Protein content of epididymal spermatozoa from wild-type adult C57BL/6J mice (rows 1–257 of 4899)

Spermatozoa were collected from the epididymides of adult wild-type male mice by swim-out or flushing, washed, lysed in detergent buffer and analysed by label-free mass spectrometry. These animals were the controls in a study of knockouts of tektins and other proteins that line the doublet microtubules of the sperm flagellum. Epididymal sperm are transcriptionally silent cells that gain some surface proteins from epididymal fluid during maturation.

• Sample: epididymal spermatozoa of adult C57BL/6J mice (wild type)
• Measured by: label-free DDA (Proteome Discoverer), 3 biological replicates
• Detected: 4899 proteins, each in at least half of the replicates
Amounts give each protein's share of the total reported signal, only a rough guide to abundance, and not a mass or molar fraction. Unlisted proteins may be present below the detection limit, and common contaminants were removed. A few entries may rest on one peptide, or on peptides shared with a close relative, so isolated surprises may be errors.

Gene	Description	Share (ppm)
Akr1b7	Aldo-keto reductase family 1 member B7	45000
Ldhc	L-lactate dehydrogenase C chain	45000
Oxct2b	Succinyl-CoA:3-ketoacid-coenzyme A transferase	32000
Pebp1	Phosphatidylethanolamine-binding protein 1	26000
Pgk2	Phosphoglycerate kinase 2	22000
Hk1	Hexokinase-1	21000
Pgam2	Phosphoglycerate mutase 2	17000
Slc2a3	Solute carrier family 2, facilitated glucose transporter member 3	16000
Ldhal6b	L-lactate dehydrogenase	15000
Tubb4b	Tubulin beta-4B chain	14000
Sucla2	Succinate--CoA ligase [ADP-forming] subunit beta, mitochondrial	12000
Atp5f1b	ATP synthase F(1) complex catalytic subunit beta, mitochondrial	11000
Slc25a31	ADP/ATP translocase 4	11000
Sord	Sorbitol dehydrogenase	11000
Atp5f1a	ATP synthase F(1) complex subunit alpha, mitochondrial	9800
Aco2	Aconitate hydratase, mitochondrial	8600
Acrbp	Acrosin-binding protein	7700
Zp3r	Zona pellucida 3 receptor	7600
Ak1	Adenylate kinase isoenzyme 1	6700
Csl	Citrate synthase	6400
Tuba3a	Tubulin alpha-3 chain	6200
Cyct	Cytochrome c, testis-specific	5500
Hspd1	60 kDa heat shock protein, mitochondrial	5500
Mtco2	Cytochrome c oxidase subunit 2	5500
Gpi	Glucose-6-phosphate isomerase	5500
Mdh2	Malate dehydrogenase, mitochondrial	5300
Ywhaz	14-3-3 protein zeta/delta	5000
Pdhb	Pyruvate dehydrogenase E1 component subunit beta, mitochondrial	4900
Uqcrc1	Cytochrome b-c1 complex subunit 1, mitochondrial	4800
Actb	Actin, cytoplasmic 1	4800
Pdha2	Pyruvate dehydrogenase E1 component subunit alpha, testis-specific form, mitochondrial	4700
Aldoart2	Fructose-bisphosphate aldolase	4600
Crisp1	Cysteine-rich secretory protein 1	4500
Suclg1	Succinate--CoA ligase [ADP/GDP-forming] subunit alpha, mitochondrial	4400
Zpbp	Zona pellucida binding protein	4200
Dld	Dihydrolipoyl dehydrogenase, mitochondrial	4200
Acsl1	Long-chain-fatty-acid--CoA ligase	4100
Crat	Carnitine acetyltransferase	4000
Eno1	Alpha-enolase	3900
Atp1a4	Sodium/potassium-transporting ATPase subunit alpha-4	3800
Acot9	Acyl-coenzyme A thioesterase 9, mitochondrial	3800
Sdha	Succinate dehydrogenase [ubiquinone] flavoprotein subunit, mitochondrial	3700
Sccpdh	Saccharopine dehydrogenase-like oxidoreductase	3600
Acrv1	Acrosomal protein SP-10	3600
Cox4i1	Cytochrome c oxidase subunit 4 isoform 1, mitochondrial	3500
Cox6c	Cytochrome c oxidase subunit 6C	3500
Gstm2	Glutathione S-transferase Mu 2	3500
Spaca1	Sperm acrosome membrane-associated protein 1	3300
Dnpep	Aspartyl aminopeptidase	3200
Sod1	Superoxide dismutase [Cu-Zn]	3100
Aldh1a1	Aldehyde dehydrogenase 1A1	3100
Vwf	von Willebrand factor	3000
Ca4	Carbonic anhydrase 4	3000
Ogdh	2-oxoglutarate dehydrogenase complex component E1	3000
Hspa5	Endoplasmic reticulum chaperone BiP	2900
Bsg	Basigin	2700
Vcp	Transitional endoplasmic reticulum ATPase	2700
Pdia3	Protein disulfide-isomerase A3	2700
Acat1	Acetyl-CoA acetyltransferase, mitochondrial	2600
Zan	Zonadhesin	2600
Sdhb	Succinate dehydrogenase [ubiquinone] iron-sulfur subunit, mitochondrial	2600
Pfkp	ATP-dependent 6-phosphofructokinase	2500
Nmes1	Normal mucosa of esophagus-specific gene 1 protein	2500
Tkfc	Triokinase/FMN cyclase	2500
Atp2b4	Calcium-transporting ATPase	2500
Hadha	Trifunctional enzyme subunit alpha, mitochondrial	2400
Idh3a	Isocitrate dehydrogenase	2400
Cct2	T-complex protein 1 subunit beta	2400
Cct3	T-complex protein 1 subunit gamma	2300
Gapdh	Glyceraldehyde-3-phosphate dehydrogenase	2300
Cct5	T-complex protein 1 subunit epsilon	2200
Prdx5	Peroxiredoxin-5, mitochondrial	2200
Il4i1	L-amino-acid oxidase	2200
Odf2	Outer dense fiber protein 2	2200
Dlat	Dihydrolipoyllysine-residue acetyltransferase component of pyruvate dehydrogenase complex, mitochondrial	2200
Lrrc37a	Leucine rich repeat containing 37A	2200
Uqcrc2	Cytochrome b-c1 complex subunit 2, mitochondrial	2200
Cs	Citrate synthase, mitochondrial	2200
Ment	Protein MENT	2200
Cct8	T-complex protein 1 subunit theta	2100
Pkm	Pyruvate kinase PKM	2100
Fbp1	Fructose-1,6-bisphosphatase 1	2100
Lyzl6	Lysozyme-like protein 6	2100
Mroh2b	Maestro heat-like repeat-containing protein family member 2B	2100
Mpc2	Mitochondrial pyruvate carrier 2	2000
Tcp1	T-complex protein 1 subunit alpha	2000
Acr	Acrosin	2000
Arsa	Arylsulfatase A	1900
Ak2	Adenylate kinase 2, mitochondrial	1900
Slc25a3	Solute carrier family 25 member 3	1900
Uqcrb	Cytochrome b-c1 complex subunit 7	1800
Cuzd1	CUB and zona pellucida-like domain-containing protein 1	1800
Cct7	T-complex protein 1 subunit eta	1800
Cycs	Cytochrome c, somatic	1800
Prdx1	Peroxiredoxin-1	1800
Man2b2	Epididymis-specific alpha-mannosidase	1800
Spaca3	Sperm acrosome membrane-associated protein 3	1700
P4hb	Protein disulfide-isomerase	1700
Cct6a	Chaperonin containing TCP1 subunit 6A	1700
Tpp2	Tripeptidyl-peptidase 2	1700
Prkar2a	cAMP-dependent protein kinase type II-alpha regulatory subunit	1700
Hsp90b1	Endoplasmin	1600
Hsp90aa1	Heat shock protein HSP 90-alpha	1600
Dnah17	Dynein, axonemal, heavy chain 17	1600
Nme1nme2	Nucleoside diphosphate kinase	1600
Ezr	Ezrin	1500
Calr	Calreticulin	1500
Atp5pd	ATP synthase peripheral stalk subunit d, mitochondrial	1500
Fahd2a	Oxaloacetate tautomerase Fahd2a, mitochondrial	1500
Cisd1	CDGSH iron-sulfur domain-containing protein 1	1500
Klhl13	Kelch-like protein 13	1500
H2ac25	Histone H2A type 3	1500
Me1	NADP-dependent malic enzyme	1500
Hspa1l	Heat shock 70 kDa protein 1-like	1500
Sod2	Superoxide dismutase [Mn], mitochondrial	1500
Uqcrfs1	Cytochrome b-c1 complex subunit Rieske, mitochondrial	1500
Hspa2	Heat shock-related 70 kDa protein 2	1400
Aldoa	Fructose-bisphosphate aldolase	1400
Cox6b2	Cytochrome c oxidase subunit 6B2	1400
Mpi	Mannose-6-phosphate isomerase	1400
Hspa9	Stress-70 protein, mitochondrial	1400
Cct4	T-complex protein 1 subunit delta	1400
Park7	Parkinson disease protein 7 homolog	1400
Eef1a1	Elongation factor 1-alpha 1	1400
Cyc1	Cytochrome c1, heme protein, mitochondrial	1400
Atp5if1	ATPase inhibitor, mitochondrial	1400
Pgrmc1	Membrane-associated progesterone receptor component 1	1400
Zpbp2	Zona pellucida-binding protein 2	1300
Hadhb	Trifunctional enzyme subunit beta, mitochondrial	1300
Spesp1	Sperm equatorial segment protein 1	1300
H4c1	Histone H4	1300
Dnah8	Dynein axonemal heavy chain 8	1300
Plbd1	Phospholipase B-like	1200
Rab2a	Ras-related protein Rab-2A	1200
Spaca9	Sperm acrosome-associated protein 9	1200
Gstm1	Glutathione S-transferase Mu 1	1200
Izumo1	Izumo sperm-egg fusion protein 1	1200
Ca2	Carbonic anhydrase 2	1200
Lrrc37	Leucine rich repeat containing 37	1100
Isoc2a	Isochorismatase domain-containing protein 2A	1100
Ppp1r7	Protein phosphatase 1 regulatory subunit 7	1100
Ppia	Peptidyl-prolyl cis-trans isomerase A	1100
Lap3	Cytosol aminopeptidase	1100
Hibadh	3-hydroxyisobutyrate dehydrogenase, mitochondrial	1100
Iars2	Isoleucine--tRNA ligase, mitochondrial	1100
Prdx6	Peroxiredoxin-6	1100
Ace	Angiotensin-converting enzyme	1100
Thnsl1	Threonine synthase-like 1	1100
Tppp2	Tubulin polymerization-promoting protein family member 2	1100
St13	Suppression of tumorigenicity 13	1100
Prkaca	cAMP-dependent protein kinase catalytic subunit alpha	1000
Rps27a	Ubiquitin-ribosomal protein eS31 fusion protein	1000
Got2	Aspartate aminotransferase, mitochondrial	1000
Hspe1	10 kDa heat shock protein, mitochondrial	1000
Hspa8	Heat shock cognate 71 kDa protein	1000
Serpina16	Serine (or cysteine) peptidase inhibitor, clade A (alpha-1 antiproteinase, antitrypsin), member 16	1000
Dpep3	Dipeptidase 3	1000
Lyzl4	Lysozyme-like protein 4	1000
Hspa4l	Heat shock 70 kDa protein 4L	990
Atp5po	ATP synthase peripheral stalk subunit OSCP, mitochondrial	990
Lyzl1	Lysozyme-like protein 1	990
L2hgdh	L-2-hydroxyglutarate dehydrogenase, mitochondrial	980
Akr1b1	Aldo-keto reductase family 1 member B1	960
Impa1	Inositol-1-monophosphatase	960
Eef1g	Elongation factor 1-gamma	950
Ahcy	Adenosylhomocysteinase	940
Crip1	Cysteine-rich protein 1	940
Chdh	Choline dehydrogenase, mitochondrial	940
Fh	Fumarate hydratase, mitochondrial	940
Pgk1	Phosphoglycerate kinase 1	920
Wars1	Tryptophan--tRNA ligase, cytoplasmic	920
Cpt2	Carnitine O-palmitoyltransferase 2, mitochondrial	900
Wfdc15b	WAP four-disulfide core domain protein 15B	900
Spaca5	Sperm acrosome-associated protein 5	900
Gapdhs	Glyceraldehyde-3-phosphate dehydrogenase, testis-specific	890
Cox6a1	Cytochrome c oxidase subunit 6A1, mitochondrial	890
Idh3b	Isocitrate dehydrogenase	890
Canx	Calnexin	890
Pdhx	Pyruvate dehydrogenase protein X component, mitochondrial	880
Myh9	Myosin-9	880
Gpd2	Glycerol-3-phosphate dehydrogenase, mitochondrial	870
Psmd2	26S proteasome non-ATPase regulatory subunit 2	870
Pdia6	Protein disulfide-isomerase A6	860
Ptgds	Prostaglandin-H2 D-isomerase	860
Psma2	Proteasome subunit alpha type-2	850
Abhd14b	Putative protein-lysine deacylase ABHD14B	850
Fhl4	Four and a half LIM domains 4	850
Mdh1	Malate dehydrogenase, cytoplasmic	840
Clpp	ATP-dependent Clp protease proteolytic subunit, mitochondrial	840
Izumo4	Izumo sperm-egg fusion protein 4	840
Psmc1	26S proteasome regulatory subunit 4	820
Eef2	Elongation factor 2	820
Ppp1cc	Serine/threonine-protein phosphatase PP1-gamma catalytic subunit	820
Ndufa13	NADH dehydrogenase [ubiquinone] 1 alpha subcomplex subunit 13	810
Psma1	Proteasome subunit alpha type-1	800
Clmn	Calmin	780
Ndufs1	NADH-ubiquinone oxidoreductase 75 kDa subunit, mitochondrial	760
Tekt5	Tektin-5	750
Uchl3	Ubiquitin carboxyl-terminal hydrolase isozyme L3	750
Gcn1	Stalled ribosome sensor GCN1	750
Gpx4	Phospholipid hydroperoxide glutathione peroxidase GPX4	750
Hsp90ab1	Heat shock protein HSP 90-beta	740
Prcp	Lysosomal Pro-X carboxypeptidase	740
Cox7b2	Cytochrome c oxidase subunit 7B2	740
Them4	Acyl-coenzyme A thioesterase THEM4	730
Iqgap1	Ras GTPase-activating-like protein IQGAP1	730
Letm1	Mitochondrial proton/calcium exchanger protein	720
Tpi1	Triosephosphate isomerase	720
Atp5f1c	ATP synthase subunit gamma	710
Psmc6	26S proteasome regulatory subunit 10B	710
Acta1	Actin, alpha skeletal muscle	710
Ddt	D-dopachrome decarboxylase	700
Lypd4	Ly6/PLAUR domain-containing protein 4	690
Naglu	Alpha-N-acetylglucosaminidase	690
Cabyr	Calcium-binding tyrosine phosphorylation-regulated protein	690
Psmd1	26S proteasome non-ATPase regulatory subunit 1	690
Atp5mf	ATP synthase F(0) complex subunit f, mitochondrial	690
Cul3	Cullin-3	680
Psmc4	26S proteasome regulatory subunit 6B	680
Ldhb	L-lactate dehydrogenase B chain	680
Ces1d	Carboxylesterase 1D	680
Dynll1	Dynein light chain 1, cytoplasmic	670
Bag6	Large proline-rich protein BAG6	660
Cox5b	Cytochrome c oxidase subunit 5B, mitochondrial	660
Abhd10	Palmitoyl-protein thioesterase ABHD10, mitochondrial	660
Akap4	A-kinase anchor protein 4	650
Sall2	Spalt like transcription factor 2	650
Ptgs2	Prostaglandin G/H synthase 2	650
Clu	Clusterin	650
St6galnac2	Alpha-N-acetylgalactosaminide alpha-2,6-sialyltransferase 2	640
Anxa5	Annexin A5	640
Defb22	Beta-defensin 22	640
Fasn	Fatty acid synthase	640
Acsbg2	Long-chain-fatty-acid--CoA ligase ACSBG2	630
Uqcrq	Cytochrome b-c1 complex subunit 8	630
Ndufv1	NADH dehydrogenase [ubiquinone] flavoprotein 1, mitochondrial	620
Ppm1b	protein-serine/threonine phosphatase	620
Psmc2	26S proteasome regulatory subunit 7	620
Prdx2	Peroxiredoxin-2	620
Psma6	Proteasome subunit alpha type-6	610
Ldha	L-lactate dehydrogenase	610
Tagln	Transgelin	610
Aldh6a1	Methylmalonate-semialdehyde/malonate-semialdehyde dehydrogenase [acylating], mitochondrial	610
Plb1	Phospholipase B1, membrane-associated	610
Fam162a	Protein FAM162A	610
Hibch	3-hydroxyisobutyryl-CoA hydrolase, mitochondrial	610
Psmb5	Proteasome subunit beta type-5	610
Ptgs1	Prostaglandin G/H synthase 1	610
Idh1	Isocitrate dehydrogenase [NADP] cytoplasmic	610
Timm44	Mitochondrial import inner membrane translocase subunit TIM44	610
Atp5mk	ATP synthase F(0) complex subunit k, mitochondrial	610
Dhrs4	Dehydrogenase/reductase SDR family member 4	600
Abca17	ATP-binding cassette sub-family A member 17	600
Psmb6	Proteasome subunit beta type-6	600
Cimap1a	Ciliary microtubule associated protein 1A	590
Vps13a	Intermembrane lipid transfer protein VPS13A	590
Eqtn	Equatorin	590

Germ-cell-specific isoforms of energy-metabolism enzymes rank high, including lactate dehydrogenase C, phosphoglycerate kinase 2, the testis forms of pyruvate dehydrogenase E1 alpha and cytochrome c, and the sperm ADP/ATP translocase, reflecting glycolysis in the principal piece and the mitochondria of the midpiece. Acrosomal and zona-binding proteins such as acrosin-binding protein, ZP3 receptor and SP-10 are also prominent. Some proteins, such as CRISP1, are made by the epididymis and bind to sperm during transit, so the list is not strictly of testicular origin.